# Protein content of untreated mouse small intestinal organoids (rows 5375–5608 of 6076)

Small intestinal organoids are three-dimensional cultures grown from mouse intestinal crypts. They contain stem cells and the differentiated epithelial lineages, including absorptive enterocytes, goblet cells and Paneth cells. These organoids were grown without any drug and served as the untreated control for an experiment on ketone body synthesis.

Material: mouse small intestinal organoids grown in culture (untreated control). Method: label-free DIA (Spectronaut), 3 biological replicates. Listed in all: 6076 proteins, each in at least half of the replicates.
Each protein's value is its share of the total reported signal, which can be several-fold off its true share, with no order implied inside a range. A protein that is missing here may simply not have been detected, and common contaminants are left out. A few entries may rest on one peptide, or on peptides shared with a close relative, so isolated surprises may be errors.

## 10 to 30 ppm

| gene name | protein id |
| --- | --- |
| Atg12 | Q9CQY1 |
| Avil | O88398 |
| Ccdc127 | Q3TC33 |
| Ccdc88c | Q6VGS5 |
| Inip | Q3TXT3 |
| Itgb6 | Q9Z0T9 |
| Kank2 | Q8BX02 |
| Mtif3 | Q9CZD5 |
| Mtmr2 | Q9Z2D1 |
| Ndor1 | A2AI05 |
| Nudt4 | Q8R2U6 |
| Pigx | Q99LV7 |
| Pikfyve | Q9Z1T6 |
| Sirt5 | Q8K2C6 |
| Taf6l | Q8R2K4 |
| Tars3 | Q8BLY2 |
| Tent4b | Q68ED3 |
| Trim16 | Q99PP9 |
| Usp40 | Q8BWR4 |
| Znf592 | Q8BHZ4 |

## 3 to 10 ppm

| gene | accession |
| --- | --- |
| Abcc1 | O35379 |
| Abcd4 | O89016 |
| Abhd5 | Q9DBL9 |
| Adck1 | Q9D0L4 |
| Adck5 | Q80V03 |
| Adgrl2 | Q8JZZ7 |
| Aff1 | O88573 |
| Aftph | Q80WT5 |
| Anapc15 | P60007 |
| Appl1 | Q8K3H0 |
| Arap1 | Q4LDD4 |
| Arhgap35 | Q91YM2 |
| Arhgef12 | Q8R4H2 |
| Arhgef38 | Q80VK6 |
| Arl14 | Q3SXC5 |
| Arl6ip1 | Q9JKW0 |
| Arvcf | P98203 |
| Atf7ip | Q7TT18 |
| B3gnt7 | Q8K0J2 |
| B4galt4 | Q9JJ04 |
| Bmper | Q8CJ69 |
| Cacul1 | Q8R0X2 |
| Capn2 | O08529 |
| Capn7 | Q9R1S8 |
| Casp2 | P29594 |
| Cbs | Q91WT9 |
| Ccnb1 | P24860 |
| Ccnc | Q62447 |
| Ccny | Q8BGU5 |
| Cdc42bpg | Q80UW5 |
| Cdc45 | Q9Z1X9 |
| Cdk18 | Q04899 |
| Cdkn1b | P46414 |
| Cdkn2b | P55271 |
| Cenpa | O35216 |
| Chchd6 | Q91VN4 |
| Chd8 | Q09XV5 |
| Chmp7 | Q8R1T1 |
| Coa5 | Q99M07 |
| Coa8 | Q9CQW7 |
| Coprs | Q9CQ13 |
| Cox10 | Q8CFY5 |
| Crip2 | Q9DCT8 |
| Ctnnbip1 | Q9JJN6 |
| Cyb561d2 | Q9WUE3 |
| Cyp2d11 | P24457 |
| Dao | P18894 |
| Dcaf11 | Q91VU6 |
| Ddb2 | Q99J79 |
| Dis3l | Q8C0S1 |
| Dna2 | Q6ZQJ5 |
| Dnajb4 | Q9D832 |
| Dnajc22 | Q8CHS2 |
| Dnajc5 | P60904 |
| Dtnb | O70585 |
| Dusp3 | Q9D7X3 |
| Dvl2 | Q60838 |
| Dync2h1 | Q45VK7 |
| Dyrk1a | Q61214 |
| E2f4 | Q8R0K9 |
| Ecd | Q9CS74 |
| Erbb2 | P70424 |
| Etnk1 | Q9D4V0 |
| Extl2 | Q9ES89 |
| Faim | Q9WUD8 |
| Fam32a | Q9CR80 |
| Fancd2 | Q80V62 |
| Fcgrt | Q61559 |
| Fgd4 | Q91ZT5 |
| Foxo1 | Q9R1E0 |
| Fyco1 | Q8VDC1 |
| G6pc1 | P35576 |
| Gan | Q8CA72 |
| Get1 | Q8K0D7 |
| Golga1 | Q9CW79 |
| Golga4 | Q91VW5 |
| Gpatch1 | Q9DBM1 |
| Gpc4 | P51655 |
| Gse1 | Q3U3C9 |
| Hebp1 | Q9R257 |
| Hltf | Q6PCN7 |
| Hmmr | Q00547 |
| Hps3 | Q91VB4 |
| Hps5 | P59438 |
| Hpse | Q6YGZ1 |
| Hspbap1 | Q8BK58 |
| Kcmf1 | Q80UY2 |
| Kdm4b | Q91VY5 |
| Kif1b | Q60575 |
| Kit | P05532 |
| Kmt5c | Q6Q783 |
| Lama5 | Q61001 |
| Lcor | Q6ZPI3 |
| Lmbrd2 | Q8C561 |
| Lpin3 | Q99PI4 |
| Marveld2 | Q3UZP0 |
| Mastl | Q8C0P0 |
| Maz | P56671 |
| Mcl1 | P97287 |
| Meak7 | Q8K0P3 |
| Met | P16056 |
| Mgat3 | Q10470 |
| Mier1 | Q5UAK0 |
| Mif4gd | Q3UBZ5 |
| Mios | Q8VE19 |
| Mlkl | Q9D2Y4 |
| Mphosph8 | Q3TYA6 |
| Mtmr3 | Q8K296 |
| Myl10 | Q62082 |
| Nbeal2 | Q6ZQA0 |
| Ndufaf5 | A2APY7 |
| Nf1 | Q04690 |
| Nfia | Q02780 |
| Nnt | Q61941 |
| Nol4l | Q6DIB4 |
| Npl | Q9DCJ9 |
| Nsd3 | Q6P2L6 |
| Nsun4 | Q9CZ57 |
| Oplah | Q8K010 |
| Optn | Q8K3K8 |
| Orc1 | Q9Z1N2 |
| Osbpl2 | Q8BX94 |
| Osgepl1 | Q6PEB4 |
| Paat | Q9D2Q3 |
| Paqr4 | Q9JJE4 |
| Pdzk1 | Q9JIL4 |
| Pea15 | Q62048 |
| Pias4 | Q9JM05 |
| Pla2g6 | P97819 |
| Plod1 | Q9R0E2 |
| Plxnd1 | Q3UH93 |
| Pnisr | A2AJT4 |
| Polr3h | Q9D2C6 |
| Pom121 | Q8K3Z9 |
| Pop7 | Q9DCH2 |
| Ppic | P30412 |
| Psmd10 | Q9Z2X2 |
| Ptpn23 | Q6PB44 |
| Ptpn3 | A2ALK8 |
| Ptrh1 | Q8BW00 |
| Pxdn | Q3UQ28 |
| Q91Z58 | Q91Z58 |
| Q9CR55 | Q9CR55 |
| Rab22a | P35285 |
| Rab27a | Q9ERI2 |
| Rab30 | Q923S9 |
| Ranbp10 | Q6VN19 |
| Rbm33 | Q9CXK9 |
| Rbm45 | Q8BHN5 |
| Rc3h1 | Q4VGL6 |
| Rint1 | Q8BZ36 |
| Rnasel | Q05921 |
| Rnf214 | Q8BFU3 |
| Rnf25 | Q9QZR0 |
| Rps6ka5 | Q8C050 |
| Rsbn1 | Q80T69 |
| Rtkn | Q8C6B2 |
| S100a13 | P97352 |
| Samd4b | Q80XS6 |
| Scgn | Q91WD9 |
| Sdhaf1 | Q3U276 |
| Selenok | Q9JLJ1 |
| Senp1 | P59110 |
| Sh3d19 | Q91X43 |
| Slc26a2 | Q62273 |
| Slc39a5 | Q9D856 |
| Slc5a11 | Q8K0E3 |
| Slc5a3 | Q9JKZ2 |
| Smad1 | P70340 |
| Smarcad1 | Q04692 |
| Snx15 | Q91WE1 |
| Snx17 | Q8BVL3 |
| Snx18 | Q91ZR2 |
| Spart | Q8R1X6 |
| Spg21 | Q9CQC8 |
| Sphk1 | Q8CI15 |
| Stap2 | Q8R0L1 |
| Stard3 | Q61542 |
| Stat2 | Q9WVL2 |
| Stk17b | Q8BG48 |
| Stk3 | Q9JI10 |
| Sumf1 | Q8R0F3 |
| Sun2 | Q8BJS4 |
| Taf1 | Q80UV9 |
| Tapt1 | Q4VBD2 |
| Tbc1d25 | A1A5B6 |
| Tfcp2 | Q9ERA0 |
| Tlcd1 | Q99JT6 |
| Tmc4 | Q7TQ65 |
| Tmed3 | Q78IS1 |
| Tmem208 | Q9CR96 |
| Tmem41b | Q8K1A5 |
| Tmem9b | Q9JJR8 |
| Topbp1 | Q6ZQF0 |
| Tpx2 | A2APB8 |
| Tspan13 | Q9D8C2 |
| U2af1l4 | Q8BGJ9 |
| Ube2t | Q9CQ37 |
| Ubl3 | Q9Z2M6 |
| Ubxn2a | Q99KJ0 |
| Uck1 | P52623 |
| Utp23 | Q9CX11 |
| Vamp4 | O70480 |
| Vkorc1 | Q9CRC0 |
| Vps18 | Q8R307 |
| Vps33b | P59016 |
| Vti1a | O89116 |
| Wdr44 | Q6NVE8 |
| Wdr73 | Q9CWR1 |
| Zdhhc3 | Q8R173 |
| Zfand5 | O88878 |
| Znf512 | Q69Z99 |
| Zswim8 | Q3UHH1 |
| Zyg11b | Q3UFS0 |